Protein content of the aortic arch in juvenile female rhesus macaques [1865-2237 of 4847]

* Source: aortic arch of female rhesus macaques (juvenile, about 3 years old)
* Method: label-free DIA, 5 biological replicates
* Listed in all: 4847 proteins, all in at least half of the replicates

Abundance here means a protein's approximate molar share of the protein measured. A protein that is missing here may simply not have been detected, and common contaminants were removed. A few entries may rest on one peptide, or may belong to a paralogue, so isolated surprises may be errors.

* PC (Pyruvate carboxylase) — 15 ppm
* A0A1D5R848 — 15 ppm
* CSNK2B (Casein kinase II subunit beta) — 15 ppm
* FKBP4 (peptidylprolyl isomerase) — 15 ppm
* SACM1L (Phosphatidylinositol-3-phosphatase SAC1) — 14 ppm
* EGK_13649 (Argininosuccinate lyase) — 14 ppm
* UBA6 (Ubiquitin-like modifier-activating enzyme 6) — 14 ppm
* A0A1D5QNY9 — 14 ppm
* A0A1D5QBS2 — 14 ppm
* SAA4 (Serum amyloid A protein) — 14 ppm
* COPS8 (COP9 signalosome complex subunit 8) — 14 ppm
* F6W4A3 — 14 ppm
* MATN2 (Matrilin-2) — 14 ppm
* CAMK2D (calcium/calmodulin-dependent protein kinase) — 14 ppm
* ATP6V1E1 (ATPase H+ transporting V1 subunit E1) — 14 ppm, seen in 4 of 5
* SYTL2 (Synaptotagmin-like protein 2) — 14 ppm
* A0A1D5QSQ9 — 14 ppm
* CYTH3 (Cytohesin 3) — 14 ppm
* PACSIN3 (Protein kinase C and casein kinase substrate in neurons 3) — 14 ppm
* EGK_06896 (Interleukin-18) — 14 ppm
* A0A1D5RFP2 — 14 ppm
* HGS (Hepatocyte growth factor-regulated tyrosine kinase substrate) — 14 ppm
* SFXN1 (Sidoreflexin) — 14 ppm
* F6W8T6 — 14 ppm
* APOOL (MICOS complex subunit) — 14 ppm
* A0A1D5RGJ9 — 14 ppm
* DHRS1 (Dehydrogenase/reductase SDR family member 1) — 14 ppm
* EIF3F (Eukaryotic translation initiation factor 3 subunit F) — 14 ppm
* EPHX1 (Epoxide hydrolase) — 14 ppm
* REXO2 (Oligoribonuclease, mitochondrial) — 14 ppm
* A0A1D5R2G8 — 14 ppm
* CYB5A (Cytochrome b5) — 14 ppm
* F6YYX4 — 14 ppm, seen in 4 of 5
* BVES (Popeye domain-containing protein 1) — 14 ppm
* A0A1D5QRJ2 — 14 ppm
* A0A1D5QR02 — 14 ppm
* ADO (2-aminoethanethiol dioxygenase) — 14 ppm, seen in 3 of 5
* TMED10 (Transmembrane emp24 domain-containing protein 10) — 14 ppm
* MECP2 (Methyl-CpG-binding protein 2) — 14 ppm
* PARP1 (Poly [ADP-ribose] polymerase) — 14 ppm
* RAB34 (Ras-related protein Rab-34) — 14 ppm
* FKBP10 (peptidylprolyl isomerase) — 14 ppm
* A0A1D5R8S9 — 14 ppm
* LAMTOR3 (Ragulator complex protein LAMTOR3) — 14 ppm, seen in 4 of 5
* ACSS3 (Acyl-CoA synthetase short-chain family member 3, mitochondrial) — 14 ppm
* NUDT2 (Bis(5'-nucleosyl)-tetraphosphatase [asymmetrical]) — 14 ppm
* F6W8L6 — 14 ppm
* STRIP1 (Striatin-interacting protein 1) — 14 ppm
* NDUFB4 (NADH dehydrogenase [ubiquinone] 1 beta subcomplex subunit 4) — 14 ppm
* A0A1D5R3E6 — 14 ppm
* A0A1D5QZ11 — 14 ppm
* SEC16A (Protein transport protein sec16) — 14 ppm
* TAF4B (Transcription initiation factor TFIID subunit 4B) — 14 ppm
* EGK_07173 (14 kDa phosphohistidine phosphatase) — 14 ppm, seen in 4 of 5
* HSPH1 (Heat shock protein 105 kDa) — 14 ppm
* PML (Protein PML) — 14 ppm
* PABPC4 (Polyadenylate-binding protein) — 14 ppm
* F6Z6Q9 — 14 ppm
* F7HPF0 — 14 ppm
* MAN2B2 (Alpha-mannosidase) — 14 ppm
* F6UG50 — 14 ppm, seen in 4 of 5
* COPS6 (COP9 signalosome complex subunit 6) — 14 ppm
* SWAP70 (Switch-associated protein 70) — 14 ppm
* SEC22B (Vesicle-trafficking protein SEC22b) — 14 ppm
* MRPS34 (28S ribosomal protein S34, mitochondrial) — 14 ppm
* F7DWN8 (Isochorismatase domain containing 2) — 14 ppm
* NDUFA10 (NADH dehydrogenase [ubiquinone] 1 alpha subcomplex subunit 10, mitochondrial) — 14 ppm
* SF1 (Splicing factor 1) — 14 ppm
* MPP1 (55 kDa erythrocyte membrane protein) — 14 ppm
* A0A1D5QCP1 — 14 ppm, seen in 4 of 5
* EXT1 (Exostosin-1) — 14 ppm, seen in 4 of 5
* ATL1 (Atlastin-1) — 14 ppm
* F7GBC7 — 14 ppm
* SF3A3 (Splicing factor 3A subunit 3) — 14 ppm
* STRN3 (Striatin-3) — 14 ppm
* RAB13 (Ras-related protein Rab-13) — 14 ppm
* GEM (GTP-binding protein) — 14 ppm
* EGK_00223 (Mannan-binding lectin serine protease 2) — 14 ppm
* STAR (U6 snRNA-associated Sm-like protein LSm1) — 14 ppm
* COMMD2 (COMM domain containing 2) — 14 ppm
* EGK_02495 (Protein CGI-301) — 14 ppm
* PYGL (Alpha-1,4 glucan phosphorylase) — 14 ppm
* F7GWY2 — 14 ppm
* EGK_00996 (RRM domain-containing protein) — 14 ppm
* ATP8 (ATP synthase complex subunit 8) — 14 ppm
* F7HU19 (Immunoglobulin kappa variable 4-1) — 14 ppm, seen in 4 of 5
* LSM6 (U6 snRNA-associated Sm-like protein LSm6) — 14 ppm
* NFIX (Nuclear factor 1) — 14 ppm
* VPS4B (vesicle-fusing ATPase) — 14 ppm
* ACAT2 (Acetyl-CoA acetyltransferase 2) — 14 ppm
* IDE (Insulin-degrading enzyme) — 14 ppm
* TSN (Translin) — 14 ppm
* A0A1D5REA0 — 13 ppm
* MCU (Calcium uniporter protein) — 13 ppm
* A0A1D5QBC4 (RNA-binding protein 3) — 13 ppm
* A0A1D5Q3T2 — 13 ppm
* A0A1D5Q311 — 13 ppm
* PCDH7 (Protocadherin-7 isoform c) — 13 ppm
* F6S2N2 — 13 ppm
* UGGT1 (UDP-glucose ceramide glucosyltransferase-like 1) — 13 ppm
* EGK_03970 (Acyl-CoA synthetase short-chain family member 3, mitochondrial) — 13 ppm, seen in 3 of 5
* A0A1D5RCP6 — 13 ppm
* SAP18 (Histone deacetylase complex subunit SAP18) — 13 ppm
* FYCO1 (FYVE and coiled-coil domain-containing protein 1) — 13 ppm
* MYO18A (Unconventional myosin-XVIIIa) — 13 ppm
* A0A1D5Q2V1 — 13 ppm
* BTK (Mitochondrial import inner membrane translocase subunit) — 13 ppm
* COPS7A (COP9 signalosome complex subunit 7a) — 13 ppm
* A0A1D5Q2L0 — 13 ppm
* ND5 (NADH-ubiquinone oxidoreductase chain 5) — 13 ppm
* LIN7C (Protein lin-7 homolog) — 13 ppm
* EGK_06335 (Very-long-chain 3-oxoacyl-CoA reductase) — 13 ppm
* INPP5A (inositol-polyphosphate 5-phosphatase) — 13 ppm
* MRPL46 (Large ribosomal subunit protein mL46) — 13 ppm
* A0A1D5QKT2 — 13 ppm, seen in 4 of 5
* ABCA8 (ATP binding cassette subfamily A member 8) — 13 ppm
* RPN2 (Dolichyl-diphosphooligosaccharide--protein glycosyltransferase subunit 2) — 13 ppm
* RARS1 (Arginine--tRNA ligase, cytoplasmic) — 13 ppm
* A0A1D5QD61 — 13 ppm, seen in 4 of 5
* EGK_18575 (Eukaryotic translation initiation factor 5) — 13 ppm
* A0A1D5RAI8 — 13 ppm
* F6XVA9 — 13 ppm
* F7H4T4 — 13 ppm, seen in 4 of 5
* PRPF8 (Pre-mRNA-processing-splicing factor 8) — 13 ppm
* LOC114675390 (Inhibitory synaptic factor family member 2B) — 13 ppm, seen in 4 of 5
* CAND2 (Cullin-associated NEDD8-dissociated protein 2 isoform 1) — 13 ppm
* A0A1D5R044 — 13 ppm
* BCKDHB (3-methyl-2-oxobutanoate dehydrogenase (2-methylpropanoyl-transferring)) — 13 ppm
* A0A1D5RAS0 — 13 ppm
* A0A1D5QRK1 — 13 ppm
* F7HPR8 — 13 ppm
* A0A1D5Q4P4 — 13 ppm, seen in 4 of 5
* EGK_18912 (DNA-dependent protein kinase catalytic subunit) — 13 ppm
* PSIP1 (PC4 and SFRS1-interacting protein) — 13 ppm
* EGK_18257 (Cell cycle control protein) — 13 ppm
* CCDC93 (Coiled-coil domain-containing protein 93) — 13 ppm
* CHMP5 (Charged multivesicular body protein 5) — 13 ppm
* A0A1D5QMK7 — 13 ppm, seen in 4 of 5
* SMU1 (WD40 repeat-containing protein SMU1) — 13 ppm
* A0A1D5RB69 — 13 ppm
* F7ESV5 — 13 ppm
* F7HQL2 — 13 ppm
* SSC5D (Soluble scavenger receptor cysteine-rich domain-containing protein SSC5D) — 13 ppm
* MTMR9 (Myotubularin-related protein 9) — 13 ppm
* EGK_10515 (Tubulin-folding cofactor B) — 13 ppm, seen in 3 of 5
* EPS15 (Epidermal growth factor receptor pathway substrate 15) — 13 ppm
* TRIP10 (Thyroid hormone receptor interactor 10) — 13 ppm
* A0A1D5R708 — 13 ppm
* WLS (Wnt ligand secretion mediator) — 13 ppm
* STAT6 (Signal transducer and activator of transcription) — 13 ppm
* NAXD (ATP-dependent (S)-NAD(P)H-hydrate dehydratase) — 13 ppm
* A0A1D5QSP7 — 13 ppm
* RAB3GAP2 (RAB3 GTPase activating non-catalytic protein subunit 2) — 13 ppm
* HS1BP3 (HCLS1-binding protein 3) — 13 ppm
* ATG3 (Ubiquitin-like-conjugating enzyme ATG3) — 13 ppm
* A0A1D5QTZ3 — 13 ppm
* SNRNP200 (U5 small nuclear ribonucleoprotein 200 kDa helicase) — 13 ppm
* F7EAG7 — 13 ppm
* MACROH2A2 (Core histone macro-H2A) — 13 ppm, seen in 4 of 5
* LOC715687 (Phosphoserine phosphatase) — 13 ppm
* MAP1LC3A (Microtubule associated protein 1 light chain 3 alpha) — 13 ppm
* MRPS36 (28S ribosomal protein S36, mitochondrial) — 13 ppm
* A0A1D5QMC0 — 13 ppm
* A0A1D5QMW6 — 13 ppm
* A0A0H4LJP5 (Immunglobulin light chain variable region) — 13 ppm
* CLNS1A (Methylosome subunit pICln) — 13 ppm
* TPP2 (Tripeptidyl-peptidase 2) — 13 ppm
* RIC8A (Synembryn) — 13 ppm
* EIF3K (Eukaryotic translation initiation factor 3 subunit K) — 13 ppm
* CNPY4 (Canopy FGF signaling regulator 4) — 13 ppm
* VPS18 (Vacuolar protein sorting-associated protein 18 homolog) — 13 ppm
* LIMCH1 (LIM and calponin homology domains 1) — 13 ppm
* SLC25A12 (Calcium-binding mitochondrial carrier protein Aralar1) — 13 ppm
* USP7 (Ubiquitin carboxyl-terminal hydrolase 7) — 13 ppm
* ADK (Adenosine kinase) — 13 ppm
* C8orf55 (Protein THEM6) — 13 ppm
* SORD (Sorbitol dehydrogenase) — 13 ppm
* LOC716188 (Nipsnap homolog 3B) — 13 ppm
* F6T0Z6 — 13 ppm
* SNX6 (Sorting nexin) — 13 ppm
* VASN (Vasorin) — 13 ppm
* GALNT2 (Polypeptide N-acetylgalactosaminyltransferase) — 13 ppm
* UBA2 (SUMO-activating enzyme subunit 2) — 12 ppm
* A0A1D5R436 — 12 ppm, seen in 4 of 5
* ARHGDIB (Rho GDP dissociation inhibitor beta) — 12 ppm
* SRSF4 (Serine and arginine rich splicing factor 4) — 12 ppm
* PSTPIP1 (Proline-serine-threonine phosphatase-interacting protein 1) — 12 ppm, seen in 4 of 5
* CAB39 (Calcium-binding protein 39) — 12 ppm
* F7HET5 — 12 ppm
* A0A1D5QB80 — 12 ppm
* F6W1J6 — 12 ppm
* UFL1 (E3 UFM1-protein ligase 1) — 12 ppm
* USP9X (ubiquitinyl hydrolase 1) — 12 ppm
* GMPPB (Mannose-1-phosphate guanylyltransferase catalytic subunit beta) — 12 ppm
* DERA (Deoxyribose-phosphate aldolase) — 12 ppm
* PLD3 (5'-3' exonuclease PLD3) — 12 ppm
* ENO2 (phosphopyruvate hydratase) — 12 ppm
* CRTAC1 (Cartilage acidic protein 1) — 12 ppm
* A0A1D5R3C6 — 12 ppm
* MTMR2 (Phosphatidylinositol-3,5-bisphosphate 3-phosphatase MTMR2) — 12 ppm
* CYP27A1 (Cytochrome P450 family 27 subfamily A member 1) — 12 ppm
* A0A0H4LDP9 (Immunglobulin light chain variable region) — 12 ppm
* F7FG46 (Thioredoxin domain-containing protein 12) — 12 ppm
* NEK9 (Serine/threonine-protein kinase Nek9) — 12 ppm
* TOMM70 (Mitochondrial import receptor subunit TOM70) — 12 ppm
* SCFD1 (Sec1 family domain-containing protein 1) — 12 ppm
* NISCH (Nischarin) — 12 ppm
* LARS1 (Leucine--tRNA ligase, cytoplasmic) — 12 ppm
* AP4S1 (AP complex subunit sigma) — 12 ppm
* SPTB (Spectrin beta chain) — 12 ppm
* A0A1D5QGV5 — 12 ppm
* EGK_07722 (Endoplasmic reticulum metallopeptidase 1) — 12 ppm
* A0A1D5QLT1 — 12 ppm, seen in 4 of 5
* SYNGR2 (Synaptogyrin) — 12 ppm
* F7EJW4 (NADH dehydrogenase [ubiquinone] iron-sulfur protein 5) — 12 ppm
* NDUFA12 (NADH dehydrogenase [ubiquinone] 1 alpha subcomplex subunit 12) — 12 ppm
* GPLD1 (Phosphatidylinositol-glycan-specific phospholipase D) — 12 ppm
* ALDH3A1 (Aldehyde dehydrogenase) — 12 ppm
* GART (Trifunctional purine biosynthetic protein adenosine-3) — 12 ppm
* LOC100425407 (Aminoacylase-1) — 12 ppm
* F6XLX1 — 12 ppm
* F6SP91 — 12 ppm
* A0A1D5R7V7 — 12 ppm, seen in 4 of 5
* PITHD1 (PITH domain-containing protein 1) — 12 ppm
* ANK1 (Ankyrin-1) — 12 ppm
* SMAP1 (Succinate dehydrogenase complex assembly factor 4) — 12 ppm
* QPRT (Nicotinate-nucleotide pyrophosphorylase [carboxylating]) — 12 ppm
* WBP2 (WW domain binding protein 2) — 12 ppm, seen in 4 of 5
* PSMD13 (26S proteasome non-ATPase regulatory subunit 13) — 12 ppm
* ARL6IP6 (ADP-ribosylation factor-like protein 6-interacting protein 6) — 12 ppm
* DNAJA1 (DnaJ homolog subfamily A member 1) — 12 ppm
* VAMP7 (Vesicle-associated membrane protein 7) — 12 ppm
* UBLCP1 (Ubiquitin-like domain-containing CTD phosphatase 1) — 12 ppm
* ACADSB (Short/branched chain specific acyl-CoA dehydrogenase, mitochondrial) — 12 ppm
* PALS2 (MAGUK p55 subfamily member 6) — 12 ppm
* A0A1D5QTT0 — 12 ppm, seen in 4 of 5
* RNPEP (Aminopeptidase B) — 12 ppm
* NCK2 (Cytoplasmic protein) — 12 ppm
* CTPS2 (CTP synthase) — 12 ppm
* EGK_04303 (CAP-Gly domain-containing protein) — 12 ppm
* GMPS (GMP synthase [glutamine-hydrolyzing]) — 12 ppm
* BZW1 (Basic leucine zipper and W2 domains 1) — 12 ppm
* OSTF1 (Osteoclast-stimulating factor 1) — 12 ppm
* IDH3G (Isocitrate dehydrogenase [NAD] subunit, mitochondrial) — 12 ppm
* F7H864 — 12 ppm
* F7HQM6 — 12 ppm
* ARHGEF2 (Rho guanine nucleotide exchange factor 2) — 12 ppm
* EGK_12449 (DnaJ homolog subfamily A member 3, mitochondrial) — 12 ppm
* SPAG9 (C-Jun-amino-terminal kinase-interacting protein 4) — 12 ppm
* F7GWU2 — 12 ppm
* MFSD10 (Major facilitator superfamily domain-containing protein 10) — 12 ppm
* U2AF1 (U2 small nuclear RNA auxiliary factor 1) — 12 ppm
* A8CZ27 (Coagulation factor IX) — 12 ppm
* ALAD (Delta-aminolevulinic acid dehydratase) — 12 ppm
* YIPF5 (Protein YIPF) — 12 ppm
* BDH1 (D-beta-hydroxybutyrate dehydrogenase, mitochondrial) — 12 ppm
* PTPRA (Receptor-type tyrosine-protein phosphatase alpha) — 12 ppm
* A0A1D5R2C0 — 12 ppm
* A0A1D5QGH4 (Protein scribble homolog) — 12 ppm
* SRP68 (Signal recognition particle subunit SRP68) — 12 ppm
* BCAP31 (B-cell receptor-associated protein) — 12 ppm
* XPNPEP1 (Xaa-Pro aminopeptidase 1) — 12 ppm
* ACSS2 (Acetyl-coenzyme A synthetase, cytoplasmic) — 12 ppm
* EIF5B (Eukaryotic translation initiation factor 5B) — 12 ppm
* F7HRG6 — 12 ppm
* CCAR2 (Cell cycle and apoptosis regulator 2) — 12 ppm
* C1R (Complement C1r subcomponent) — 12 ppm
* PPFIBP1 (PPFIA binding protein 1) — 12 ppm
* THSD4 (Thrombospondin type-1 domain-containing protein 4) — 12 ppm
* A0A1D5R1Y1 — 12 ppm
* RAI14 (Retinoic acid induced 14) — 12 ppm
* A0A1D5R483 — 12 ppm
* PCYT1A (choline-phosphate cytidylyltransferase) — 12 ppm
* PLXNB2 (Plexin-B2) — 12 ppm
* EGK_15245 (Nesprin-1) — 12 ppm
* F6UFR3 — 12 ppm
* GPAM (Glycerol-3-phosphate acyltransferase 1, mitochondrial) — 12 ppm, seen in 4 of 5
* ABI2 (Abl interactor 2) — 12 ppm
* EGK_00297 (Protein RCC2) — 12 ppm
* FUBP3 (Far upstream element binding protein 3) — 12 ppm
* A0A1D5Q702 — 12 ppm, seen in 4 of 5
* TSG101 (Tumor susceptibility 101) — 12 ppm
* A0A1D5QV23 — 12 ppm, seen in 4 of 5
* AMT (Aminomethyltransferase) — 12 ppm, seen in 4 of 5
* ZSCAN18 (Zinc finger and SCAN domain containing 18) — 12 ppm
* ASRGL1 (Isoaspartyl peptidase/L-asparaginase) — 12 ppm
* A0A1D5QQ90 — 12 ppm
* RALA (small monomeric GTPase) — 11 ppm
* MVK (Mevalonate kinase) — 11 ppm, seen in 4 of 5
* IGFBP2 (Insulin-like growth factor-binding protein 2) — 11 ppm
* AGO2 (Protein argonaute-2) — 11 ppm
* SHMT2 (Serine hydroxymethyltransferase) — 11 ppm
* BOLA2B (BolA-like protein 2) — 11 ppm
* PLAAT3 (Phospholipase A and acyltransferase 3) — 11 ppm, seen in 3 of 5
* F6QBD9 — 11 ppm
* RBFOX2 (RNA binding protein fox-1 homolog 2) — 11 ppm
* MTMR6 (Myotubularin related protein 6) — 11 ppm
* EGK_18954 (Transcription elongation factor) — 11 ppm
* MAP1S (Microtubule-associated protein 1S) — 11 ppm
* UBE2Z (Ubiquitin-conjugating enzyme E2 Z) — 11 ppm
* EEA1 (Early endosome antigen 1) — 11 ppm
* A0A1D5QEX4 — 11 ppm
* ADSL (Adenylosuccinate lyase) — 11 ppm
* NPM1 (Nucleophosmin) — 11 ppm
* F6WZG6 — 11 ppm
* ADAMTSL3 (ADAMTS like 3) — 11 ppm
* EGK_21338 (Ig-like domain-containing protein) — 11 ppm
* RER1 (Protein RER1) — 11 ppm
* TJP1 (Zona occludens protein 1) — 11 ppm
* SKIC2 (Superkiller complex protein 2) — 11 ppm
* HEXA (Beta-hexosaminidase) — 11 ppm
* PSMB3 (Proteasome subunit beta) — 11 ppm
* AP3B1 (AP-3 complex subunit beta) — 11 ppm
* MPZ (Myelin protein P0) — 11 ppm
* A0A1D5R120 — 11 ppm
* A0A1D5RD87 — 11 ppm
* A0A1D5Q066 — 11 ppm, seen in 4 of 5
* CDV3 (Protein CDV3 homolog isoform b) — 11 ppm
* GBP1 (Interferon-induced guanylate-binding protein 1) — 11 ppm
* TM9SF2 (Transmembrane 9 superfamily member) — 11 ppm
* BOLA1 (BolA-like protein 1) — 11 ppm
* ANKRD13A (Ankyrin repeat domain-containing protein 13A) — 11 ppm
* A0A1D5QYT5 — 11 ppm
* OAF (Out at first protein homolog) — 11 ppm
* ENTPD2 (Ectonucleoside triphosphate diphosphohydrolase 2) — 11 ppm
* SPEG (Striated muscle enriched protein kinase) — 11 ppm
* A0A1D5QJQ3 — 11 ppm
* S100A13 (Protein S100-A13) — 11 ppm, seen in 4 of 5
* PLOD3 (procollagen-lysine 5-dioxygenase) — 11 ppm
* PSMD7 (26S proteasome non-ATPase regulatory subunit 7) — 11 ppm
* ITGA7 (Integrin alpha-7) — 11 ppm, seen in 4 of 5
* ZC2HC1A (Zinc finger C2HC domain-containing protein 1A) — 11 ppm
* A0A1D5R907 — 11 ppm
* SNRPB2 (Small nuclear ribonucleoprotein polypeptide B2) — 11 ppm
* GIT2 (GIT ArfGAP 2) — 11 ppm
* EML3 (Echinoderm microtubule-associated protein-like 3) — 11 ppm
* UBR4 (Ubiquitin protein ligase E3 component n-recognin 4) — 11 ppm
* HSD17B11 (Estradiol 17-beta-dehydrogenase 11) — 11 ppm
* DNAJC10 (DnaJ homolog subfamily C member 10) — 11 ppm
* PCNA (DNA sliding clamp PCNA) — 11 ppm
* TBC1D17 (TBC1 domain family member 17) — 11 ppm
* C6 (Complement component C6) — 11 ppm
* A0A1D5Q4K9 — 11 ppm
* A0A1D5QWA3 — 11 ppm
* NEK7 (NEK6-subfamily protein kinase) — 11 ppm
* TOE1 (Target of EGR1 protein 1) — 11 ppm, seen in 4 of 5
* ARHGEF25 (Rho guanine nucleotide exchange factor 25) — 11 ppm
* MRPL39 (Large ribosomal subunit protein mL39) — 11 ppm, seen in 3 of 5
* H9H343 — 11 ppm, seen in 3 of 5
* A0A1D5QQ74 — 11 ppm
* SLK (non-specific serine/threonine protein kinase) — 11 ppm
* NUDT5 (ADP-sugar pyrophosphatase) — 11 ppm
* TRAPPC1 (Potassium voltage-gated channel subfamily A regulatory beta subunit 3) — 11 ppm
* SLC66A3 (Solute carrier family 66 member 3) — 11 ppm, seen in 4 of 5
* GTF2I (General transcription factor II-I) — 11 ppm
* WDR13 (WD repeat-containing protein 13) — 11 ppm
* TOMM20 (Mitochondrial import receptor subunit TOM20 homolog) — 11 ppm, seen in 4 of 5
* PFKL (ATP-dependent 6-phosphofructokinase) — 11 ppm
* PHGDH (D-3-phosphoglycerate dehydrogenase) — 11 ppm
* ABLIM1 (Actin binding LIM protein 1) — 11 ppm
* SH3GLB1 (Endophilin-B1) — 11 ppm
* F6YMX6 — 11 ppm
* GFUS (GDP-L-fucose synthase) — 11 ppm
* A0A1D5RH88 — 11 ppm, seen in 4 of 5
* LHPP (Phospholysine phosphohistidine inorganic pyrophosphate phosphatase) — 11 ppm
* A0A1D5R6F9 — 11 ppm
* VPS11 (Vacuolar protein sorting-associated protein 11 homolog) — 11 ppm
* A0A1D5RHG2 — 11 ppm
* PPT1 (Palmitoyl-protein thioesterase 1) — 11 ppm
* GNAO1 (Guanine nucleotide-binding protein G(o) subunit alpha) — 11 ppm
* EEF1E1 (Eukaryotic translation elongation factor 1 epsilon-1) — 11 ppm
* POR (NADPH--cytochrome P450 reductase) — 11 ppm
* NENF (Neudesin) — 11 ppm